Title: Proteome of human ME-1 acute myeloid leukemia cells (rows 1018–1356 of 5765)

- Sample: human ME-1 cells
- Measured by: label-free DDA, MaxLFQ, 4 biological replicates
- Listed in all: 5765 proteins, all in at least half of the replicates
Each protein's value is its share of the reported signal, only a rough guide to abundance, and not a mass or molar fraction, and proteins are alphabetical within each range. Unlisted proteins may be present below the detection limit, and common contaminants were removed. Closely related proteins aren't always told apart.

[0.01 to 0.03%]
- AASDHPPT L-aminoadipate-semialdehyde dehydrogenase-phosphopantetheinyl transferase
- ABHD10 Palmitoyl-protein thioesterase ABHD10, mitochondrial
- ABHD14B Putative protein-lysine deacylase ABHD14B
- ACAA1 3-ketoacyl-CoA thiolase, peroxisomal
- ACOT7 Cytosolic acyl coenzyme A thioester hydrolase
- ACP1 Low molecular weight phosphotyrosine protein phosphatase
- ACSL4 Long-chain-fatty-acid--CoA ligase 4
- ACTL6A Actin-like protein 6A
- ADNP Activity-dependent neuroprotector homeobox protein
- AGK Acylglycerol kinase, mitochondrial
- AGPS Alkyldihydroxyacetonephosphate synthase, peroxisomal
- AK4 Adenylate kinase 4, mitochondrial
- AKAP17A A-kinase anchor protein 17A
- AKR7A2 Aflatoxin B1 aldehyde reductase member 2
- ALDH6A1 Methylmalonate-semialdehyde/malonate-semialdehyde dehydrogenase [acylating], mitochondrial
- ALDH9A1 4-trimethylaminobutyraldehyde dehydrogenase
- AMPD2 AMP deaminase 2
- AP2B1 AP-2 complex subunit beta
- AP3B1 AP-3 complex subunit beta-1
- APPL1 DCC-interacting protein 13-alpha
- ARF4 ADP-ribosylation factor 4
- ARHGAP4 Rho GTPase-activating protein 4
- ARL6IP5 PRA1 family protein 3
- ARPC3 Actin-related protein 2/3 complex subunit 3
- ATP1B3 Sodium/potassium-transporting ATPase subunit beta-3
- ATP2A3 Sarcoplasmic/endoplasmic reticulum calcium ATPase 3
- ATP5F1D ATP synthase F(1) complex subunit delta, mitochondrial
- ATP5ME ATP synthase F(0) complex subunit e, mitochondrial
- ATP6V1C1 V-type proton ATPase subunit C 1
- BAG6 Large proline-rich protein BAG6
- BAZ1B Tyrosine-protein kinase BAZ1B
- BID BH3-interacting domain death agonist
- BOLA2 BolA-like protein 2
- BOP1 Ribosome biogenesis protein BOP1
- BRD4 Bromodomain-containing protein 4
- BRIX1 Ribosome biogenesis protein BRX1 homolog
- BSG Basigin
- BTF3 Transcription factor BTF3
- BTF3L4 Transcription factor BTF3 homolog 4
- BTK Tyrosine-protein kinase BTK
- CARS1 Cysteine--tRNA ligase, cytoplasmic
- CDK11B/CDK11A Cyclin-dependent kinase 11B
- CDV3 Protein CDV3 homolog
- CHERP Calcium homeostasis endoplasmic reticulum protein
- CHID1 Chitinase domain-containing protein 1
- CHMP4B Charged multivesicular body protein 4b
- CHORDC1 Cysteine and histidine-rich domain-containing protein 1
- CIP29 CIP29 protein
- CLIC4 Chloride intracellular channel protein 4
- CLNS1A Methylosome subunit pICln
- CLPB Mitochondrial disaggregase
- CLTA Clathrin light chain A
- CLUH Clustered mitochondria protein homolog
- CMPK1 UMP-CMP kinase
- CNN2 Calponin-2
- COLGALT1 Procollagen galactosyltransferase 1
- COPE Coatomer subunit epsilon
- COPS2 COP9 signalosome complex subunit 2
- COX6B1 Cytochrome c oxidase subunit 6B1
- COX6C Cytochrome c oxidase subunit 6C
- CPSF2 Cleavage and polyadenylation specificity factor subunit 2
- CPT2 Carnitine O-palmitoyltransferase 2, mitochondrial
- CRYZ Quinone oxidoreductase
- CSK Tyrosine-protein kinase CSK
- CSNK2A1/CSNK2A3 Casein kinase II subunit alpha
- CYB5B Cytochrome b5 type B
- DARS2 Aspartate--tRNA ligase, mitochondrial
- DAZAP1 DAZ-associated protein 1
- DBNL Drebrin-like protein
- DCK Deoxycytidine kinase
- DCTN2 Dynactin subunit 2
- DDAH2 Putative hydrolase DDAH2
- DDX23 Probable ATP-dependent RNA helicase DDX23
- DDX24 ATP-dependent RNA helicase DDX24
- DDX27 Probable ATP-dependent RNA helicase DDX27
- DDX47 Probable ATP-dependent RNA helicase DDX47
- DGLUCY D-glutamate cyclase, mitochondrial
- DIS3 Exosome complex exonuclease RRP44
- DNAAF5 Dynein axonemal assembly factor 5
- DNAJB1 DnaJ homolog subfamily B member 1
- DNAJB11 DnaJ homolog subfamily B member 11
- DNAJC7 DnaJ homolog subfamily C member 7
- DNPH1 5-hydroxymethyl-dUMP N-hydrolase
- DYNC1I2 Cytoplasmic dynein 1 intermediate chain 2
- DYSF Dysferlin
- EFHD2 EF-hand domain-containing protein D2
- EHD1 EH domain-containing protein 1
- EIF2A Eukaryotic translation initiation factor 2A
- EIF3H Eukaryotic translation initiation factor 3 subunit H
- EIF3K Eukaryotic translation initiation factor 3 subunit K
- ELOA Elongin-A
- ELOB Elongin-B
- ELOC Elongin-C
- EPB41 Protein 4.1
- ETF1 Eukaryotic peptide chain release factor subunit 1
- ETFB Electron transfer flavoprotein subunit beta
- ETHE1 Persulfide dioxygenase ETHE1, mitochondrial
- EWSR1 RNA-binding protein EWS
- EXOC4 Exocyst complex component 4
- EXOSC10 Exosome complex component 10
- FAM98B Protein FAM98B
- FDPS Farnesyl pyrophosphate synthase
- FECH Ferrochelatase, mitochondrial
- FLII Protein flightless-1 homolog
- FMNL1 Formin-like protein 1
- GALK1 Galactokinase
- GCDH Glutaryl-CoA dehydrogenase, mitochondrial
- GFM1 Elongation factor G, mitochondrial
- GIT2 ARF GTPase-activating protein GIT2
- GLRX3 Glutaredoxin-3
- GLS Glutaminase kidney isoform, mitochondrial
- GMDS GDP-mannose 4,6 dehydratase
- GNAS Guanine nucleotide-binding protein G(s) subunit alpha isoforms short
- GPX7 Glutathione peroxidase 7
- GRWD1 Glutamate-rich WD repeat-containing protein 1
- GSTK1 Glutathione S-transferase kappa 1
- GYS1 Glycogen [starch] synthase, muscle
- H2AC21 Histone H2A type 2-B
- H2BC21/H2BC11/H2BC3/… Histone H2B type 2-E
- HAT1 Histone acetyltransferase type B catalytic subunit
- HCLS1 Hematopoietic lineage cell-specific protein
- HDGFL2 Hepatoma-derived growth factor-related protein 2
- HDHD5 Haloacid dehalogenase-like hydrolase domain-containing 5
- HEXA Beta-hexosaminidase subunit alpha
- HGH1 Protein HGH1 homolog
- HLA-C HLA class I histocompatibility antigen, C alpha chain
- HLA-DPB1 HLA class II histocompatibility antigen, DP beta 1 chain
- HM13 Signal peptide peptidase
- IDE Insulin-degrading enzyme
- IMPA1 Inositol monophosphatase 1
- IMPDH1 Inosine-5'-monophosphate dehydrogenase 1
- IRF2BP2 Interferon regulatory factor 2-binding protein 2
- ITGA5 Integrin alpha-5
- ITGA6 Integrin alpha-6
- ITPA Inosine triphosphate pyrophosphatase
- ITPR1 Inositol 1,4,5-trisphosphate-gated calcium channel ITPR1
- KCNAB2 Voltage-gated potassium channel subunit beta-2
- KPNA1 Importin subunit alpha-5
- KPNA3 Importin subunit alpha-4
- LIMS1 LIM and senescent cell antigen-like-containing domain protein 1
- LMNA Prelamin-A/C
- LNPEP Leucyl-cystinyl aminopeptidase
- LPCAT2 Lysophosphatidylcholine acyltransferase 2
- LRRC40 Leucine-rich repeat-containing protein 40
- LUC7L3 Luc7-like protein 3
- LY75 Lymphocyte antigen 75
- LYAR Cell growth-regulating nucleolar protein
- MAGOHB/MAGOH Protein mago nashi homolog 2
- MAPK1 Mitogen-activated protein kinase 1
- MAPK14 Mitogen-activated protein kinase 14
- MARCKSL1 MARCKS-related protein
- MBNL1 Muscleblind-like protein 1
- MBOAT7 Membrane-bound acylglycerophosphatidylinositol O-acyltransferase MBOAT7
- MDN1 Midasin
- ME1 NADP-dependent malic enzyme
- MEMO1 Protein MEMO1
- MESD LRP chaperone MESD
- MGST1 Microsomal glutathione S-transferase 1
- MKI67 Proliferation marker protein Ki-67
- MLEC Malectin
- MMS19 MMS19 nucleotide excision repair protein homolog
- MRC2 C-type mannose receptor 2
- MRPS5 Small ribosomal subunit protein uS5m
- MRTO4 mRNA turnover protein 4 homolog
- MTCH2 Mitochondrial carrier homolog 2
- MTHFD1L Monofunctional C1-tetrahydrofolate synthase, mitochondrial
- MTHFD2 Bifunctional methylenetetrahydrofolate dehydrogenase/cyclohydrolase, mitochondrial
- MYDGF Myeloid-derived growth factor
- NAA10 N-alpha-acetyltransferase 10
- NADSYN1 Glutamine-dependent NAD(+) synthetase
- NAE1 NEDD8-activating enzyme E1 regulatory subunit
- NANS N-acetylneuraminate-9-phosphate synthase
- NARS2 Asparaginyl-tRNA synthetase
- NAXE NAD(P)H-hydrate epimerase
- NCLN BOS complex subunit NCLN
- NDUFS1 NADH-ubiquinone oxidoreductase 75 kDa subunit, mitochondrial
- NFKB1 Nuclear factor NF-kappa-B p105 subunit
- NIPSNAP2 Protein NipSnap homolog 2
- NMT1 Glycylpeptide N-tetradecanoyltransferase 1
- NOC2L Nucleolar complex protein 2 homolog
- NPM3 Nucleoplasmin-3
- NUP107 Nuclear pore complex protein Nup107
- NUP133 Nuclear pore complex protein Nup133
- OCIAD1 OCIA domain-containing protein 1
- OGT UDP-N-acetylglucosamine--peptide N-acetylglucosaminyltransferase 110 kDa subunit
- OSBP Oxysterol-binding protein 1
- PABPC4 Polyadenylate-binding protein 4
- PACSIN2 Protein kinase C and casein kinase substrate in neurons protein 2
- PAPSS1 Bifunctional 3'-phosphoadenosine 5'-phosphosulfate synthase 1
- PCM1 Pericentriolar material 1 protein
- PCNP PEST proteolytic signal-containing nuclear protein
- PDAP1 28 kDa heat- and acid-stable phosphoprotein
- PDCD10 Programmed cell death protein 10
- PDCD5 Programmed cell death protein 5
- PDHX Pyruvate dehydrogenase protein X component, mitochondrial
- PDK1 [Pyruvate dehydrogenase (acetyl-transferring)] kinase isozyme 1, mitochondrial
- PEPD Xaa-Pro dipeptidase
- PFDN2 Prefoldin subunit 2
- PFDN6 Prefoldin subunit 6
- PGAM5 Serine/threonine-protein phosphatase PGAM5, mitochondrial
- PGLS 6-phosphogluconolactonase
- PIK3R1 Phosphatidylinositol 3-kinase regulatory subunit alpha
- PITPNB Phosphatidylinositol transfer protein beta isoform
- PLA2G4A Cytosolic phospholipase A2
- PLAA Phospholipase A-2-activating protein
- PLCB2 1-phosphatidylinositol 4,5-bisphosphate phosphodiesterase beta-2
- PMPCB Mitochondrial-processing peptidase subunit beta
- PNPT1 Polyribonucleotide nucleotidyltransferase 1, mitochondrial
- POLD1 DNA polymerase delta catalytic subunit
- POLR2A DNA-directed RNA polymerase II subunit RPB1
- POLR2B DNA-directed RNA polymerase II subunit RPB2
- POP1 Ribonucleases P/MRP protein subunit POP1
- PPAT Amidophosphoribosyltransferase
- PPID Peptidyl-prolyl cis-trans isomerase D
- PPIH Peptidyl-prolyl cis-trans isomerase H
- PPIP5K2 Inositol hexakisphosphate and diphosphoinositol-pentakisphosphate kinase 2
- PPP1R12A Protein phosphatase 1 regulatory subunit 12A
- PPP2R2A Serine/threonine-protein phosphatase 2A 55 kDa regulatory subunit B alpha isoform
- PPP6R3 Serine/threonine-protein phosphatase 6 regulatory subunit 3
- PRDX2 Peroxiredoxin-2
- PRKAR2A cAMP-dependent protein kinase type II-alpha regulatory subunit
- PRMT5 Protein arginine N-methyltransferase 5
- PRPF31 U4/U6 small nuclear ribonucleoprotein Prp31
- PRPS1 Ribose-phosphate pyrophosphokinase 1
- PSMB7 Proteasome subunit beta type-7
- PSMC1 26S proteasome regulatory subunit 4
- PSMC5 26S proteasome regulatory subunit 8
- PSMD12 26S proteasome non-ATPase regulatory subunit 12
- PSME3 Proteasome activator complex subunit 3
- PTCD3 Small ribosomal subunit protein mS39
- PUM3 Pumilio homolog 3
- PUS1 Pseudouridylate synthase 1 homolog
- PWP2 Periodic tryptophan protein 2 homolog
- PYCR2 Pyrroline-5-carboxylate reductase 2
- RAB3GAP1 Rab3 GTPase-activating protein catalytic subunit
- RAB5C Ras-related protein Rab-5C
- RAB8A Ras-related protein Rab-8A
- RAD21 Double-strand-break repair protein rad21 homolog
- RBM12 RNA-binding protein 12
- RBM3 RNA-binding protein 3
- RDX Radixin
- RECQL ATP-dependent DNA helicase Q1
- REXO2 Oligoribonuclease, mitochondrial
- RPA1 Replication protein A 70 kDa DNA-binding subunit
- RPA2 Replication protein A 32 kDa subunit
- RPL35 Large ribosomal subunit protein uL29
- RPL36 Large ribosomal subunit protein eL36
- RPLP1 Large ribosomal subunit protein P1
- RPS29 Small ribosomal subunit protein uS14
- RPS6KA1 Ribosomal protein S6 kinase alpha-1
- RRP1 Ribosomal RNA processing protein 1 homolog A
- RRP1B Ribosomal RNA processing protein 1 homolog B
- SAMM50 Sorting and assembly machinery component 50 homolog
- SARS1 Serine--tRNA ligase, cytoplasmic
- SASH3 SAM and SH3 domain-containing protein 3
- SATB1 DNA-binding protein SATB1
- SCRIB Protein scribble homolog
- SEC22B Vesicle-trafficking protein SEC22b
- SEC23B Protein transport protein Sec23B
- SEC23IP SEC23-interacting protein
- SEC24C Protein transport protein Sec24C
- SEC63 Translocation protein SEC63 homolog
- SEPTIN11 Septin-11
- SF1 Splicing factor 1
- SF3A2 Splicing factor 3A subunit 2
- SF3B5 Splicing factor 3B subunit 5
- SKIC8 Superkiller complex protein 8
- SLC25A12 Electrogenic aspartate/glutamate antiporter SLC25A12, mitochondrial
- SLC3A2 Amino acid transporter heavy chain SLC3A2
- SLK STE20-like serine/threonine-protein kinase
- SLTM SAFB-like transcription modulator
- SMARCD2 SWI/SNF-related matrix-associated actin-dependent regulator of chromatin subfamily D member 2
- SMC4 Structural maintenance of chromosomes protein 4
- SMU1 WD40 repeat-containing protein SMU1
- SNRNP40 U5 small nuclear ribonucleoprotein 40 kDa protein
- SNRPA1 U2 small nuclear ribonucleoprotein A'
- SNRPB/SNRPN Small nuclear ribonucleoprotein-associated proteins B and B'
- SNRPB2 U2 small nuclear ribonucleoprotein B''
- SNRPD3 Small nuclear ribonucleoprotein Sm D3
- SNRPE Small nuclear ribonucleoprotein E
- SNRPF Small nuclear ribonucleoprotein F
- SNX1 Sorting nexin-1
- SNX3 Sorting nexin-3
- SNX5 Sorting nexin-5
- SON Protein SON
- SPN Leukosialin
- SRP54 Signal recognition particle subunit SRP54
- STAB1 Stabilin-1
- STAG2 Cohesin subunit SA-2
- STAT3 Signal transducer and activator of transcription 3
- SUCLA2 Succinate--CoA ligase [ADP-forming] subunit beta, mitochondrial
- SUGT1 Protein SGT1 homolog
- SUN2 SUN domain-containing protein 2
- SUPT5H Transcription elongation factor SPT5
- SUPT6H Transcription elongation factor SPT6
- SYMPK Symplekin
- TBL3 Transducin beta-like protein 3
- TES Testin
- TFAM Transcription factor A, mitochondrial
- THOP1 Thimet oligopeptidase
- TIPRL TIP41-like protein
- TMED2 Transmembrane emp24 domain-containing protein 2
- TMED5 Transmembrane emp24 domain-containing protein 5
- TMSB10 Thymosin beta-10
- TNPO3 Transportin-3
- TOMM20 Mitochondrial import receptor subunit TOM20 homolog
- TOMM40 Mitochondrial import receptor subunit TOM40 homolog
- TOP2A DNA topoisomerase 2-alpha
- TRIM4 E3 ubiquitin-protein ligase TRIM4
- TRNT1 CCA tRNA nucleotidyltransferase 1, mitochondrial
- TSNAX Translin-associated protein X
- TTI1 TELO2-interacting protein 1 homolog
- TXNDC12 Thioredoxin domain-containing protein 12
- UBA3 NEDD8-activating enzyme E1 catalytic subunit
- UBAP2L Ubiquitin-associated protein 2-like
- UBE2K Ubiquitin-conjugating enzyme E2 K
- UBXN1 UBX domain-containing protein 1
- UCHL5 Ubiquitin carboxyl-terminal hydrolase
- UFL1 E3 UFM1-protein ligase 1
- UHRF1 E3 ubiquitin-protein ligase UHRF1
- UQCRB Cytochrome b-c1 complex subunit 7
- UQCRQ Cytochrome b-c1 complex subunit 8
- UROD Uroporphyrinogen decarboxylase
- USP24 Ubiquitin carboxyl-terminal hydrolase 24
- USP39 Ubiquitin carboxyl-terminal hydrolase 39
- USP9X Ubiquitin carboxyl-terminal hydrolase 9X
- UTP20 Small subunit processome component 20 homolog
- VAV1 Proto-oncogene vav
- VPS26B Vacuolar protein sorting-associated protein 26B
- WBP11 WW domain-binding protein 11
- WDR12 Ribosome biogenesis protein WDR12
- WDR36 WD repeat-containing protein 36
- WDR43 WD repeat-containing protein 43
- YBX3 Y-box-binding protein 3
- YLPM1 YLP motif-containing protein 1
- YY1 Transcriptional repressor protein YY1
- ZMPSTE24 CAAX prenyl protease 1 homolog
- ZNF207 BUB3-interacting and GLEBS motif-containing protein ZNF207
- ZPR1 Zinc finger protein ZPR1